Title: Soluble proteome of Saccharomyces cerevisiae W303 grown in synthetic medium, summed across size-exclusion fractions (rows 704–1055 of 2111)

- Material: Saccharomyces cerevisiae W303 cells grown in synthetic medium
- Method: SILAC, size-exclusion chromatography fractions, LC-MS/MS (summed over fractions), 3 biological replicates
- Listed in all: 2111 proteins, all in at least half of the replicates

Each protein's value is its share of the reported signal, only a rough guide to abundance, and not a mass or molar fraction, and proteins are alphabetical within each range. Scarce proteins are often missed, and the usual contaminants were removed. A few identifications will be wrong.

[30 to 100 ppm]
- AAP1
- ABF2
- ADH3
- AHA1
- AIM2
- AIM29
- AIM7
- ALD5
- ALT1
- APD1
- APL5
- APL6
- APT1
- ARC18
- ARC19
- ARD1
- ARF2
- ARG7
- ARG8
- ARO7
- BAR1
- BCH1
- BEM2
- BFR2
- BMS1
- BNA1
- BOL1
- BOL3
- BRE5
- CAF20
- CAP1
- CAP2
- CBF1
- CCR4
- CDC11
- CDC21
- CDC28
- CDC53
- CDC55
- CDC73
- CEG1
- CET1
- CIN8
- CKA2
- CMC2
- COR1
- COX12
- COX4
- COX6
- CPP1
- CSR1
- CTR9
- CTT1
- CUE3
- CWP1
- DAP1
- DBP5
- DBP9
- DCS1
- DDP1
- DHH1
- DIP2
- DIS3
- DNM1
- DOG2/DOG1
- DOP1
- DPH5
- DRS1
- DST1
- DUG2
- DYN1
- EAP1
- EBP2
- ECM14
- ECM15
- ECM16
- EFM5
- EIS1
- ELP2
- ELP3
- EMG1
- ENP1
- ENT3
- ERG12
- ERG8
- ETR1
- FMP46
- FPR4
- FSH1
- FUN30
- GAS3
- GAS5
- GBP2
- GCD2
- GCD7
- GCV2
- GDA1
- GET4
- GLO1
- GLO3
- GNA1
- GRX3
- GRX8
- GSY1
- HAM1
- HBT1
- HCH1
- HEK2
- HEM2
- HHO1
- HRP1
- HRT1
- HSP42
- HXT7/HXT6
- ILV1
- KAP104
- KGD2
- KRE2
- KRE6
- KRI1
- LAP3
- LEO1
- LEU9
- LHS1
- LSC2
- LSG1
- LSM6
- LSO2
- LYS20
- LYS9
- MAD1
- MAK11
- MAK21
- MCA1
- MCK1
- MCM6
- MCR1
- MDY2
- MET10
- MET22
- MET7
- MEU1
- MIX17
- MLP1
- MNN5
- MOT1
- MPP10
- MRI1
- MXR2
- NAB2
- NAB3
- NAN1
- NHP6A
- NIP7
- NIT3
- NMD3
- NOC2
- NOP10
- NOP13
- NOP4
- NOP6
- NPL4
- NUM1
- OSH2
- OSH7
- OXP1
- PAF1
- PCM1
- PDR5
- PDX1
- PEP1
- PFD1
- PFS2
- PGM1
- PHO13
- PIM1
- PLB1
- PMR1
- PMU1
- POL5
- POR1
- PPH22
- PRB1
- PRD1
- PRO1
- PRS5
- PSE1
- PSK1
- PSP2
- PTC2
- PTC3
- PUF6
- PUS1
- PUT2
- PYC1
- QCR2
- QRI1
- RAI1
- RAP1
- RCK2
- RDI1
- REB1
- REE1
- RFA2
- RGI1
- RIA1
- RIB4
- RKI1
- RLP24
- RPA12
- RPA34
- RPA43
- RPA49
- RPB11
- RPB7
- RPB9
- RPC82
- RPD3
- RPL14B
- RPL22B
- RQC2
- RRS1
- RSC30
- RSP5
- RTG2
- RTN1
- RUB1
- RUP1
- SAP155
- SAP190
- SAS10
- SCD6
- SCS2
- SDS22
- SEC18
- SEC4
- SEC65
- SER2
- SER33
- SFA1
- SHB17
- SIN3
- SIT4
- SKI3
- SKP1
- SMI1
- SML1
- SNF1
- SOD2
- SOF1
- SOL4
- SPA2
- SPN1
- SRP14
- SRP21
- SRP54
- SST2
- STE23
- STH1
- SVF1
- SVL3
- SWA2
- SYP1
- TAF1
- TAF14
- TFB6
- TFG1
- TFS1
- THI6
- THO1
- THO2
- TIM13
- TMA108
- TMA22
- TMA64
- TPK3
- TRM82
- TSR1
- TTI1
- TY1B-BL
- UBC13
- UBP1
- UBP12
- UBP15
- UFD4
- UGA1
- UME1
- URA1
- URA5
- URB1
- UTP13
- UTP14
- UTP15
- UTP4
- UTP7
- UTR4
- VMA6
- YAR1
- YCH1
- YCR016W
- YDL086W
- YER156C
- YFR006W
- YFR016C
- YGL039W
- YGL242C
- YIL108W
- YIP3
- YJL055W
- YJL068C
- YJR096W
- YKE2
- YKR018C
- YLR118C
- YMR027W
- YMR074C
- YMR196W
- YMR295C
- YNL108C
- YNR034W-A
- YOR131C
- YOR283W
- YPR148C
- YPT1
- YSA1
- YTM1

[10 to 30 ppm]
- ATP15
- BNI5
- CKB1
- CKS1
- ENP2
- FES1
- GCN3
- HEM15
- HEM3
- HPT1
- IPI3
- ISN1
- KRR1
- MET13
- NFS1
- NOT5
- PRS3
- RPF2
- SMD1
- SXM1
- TUB3
- UTP21
- XPT1
- YBR053C
- YOL098C
- YPD1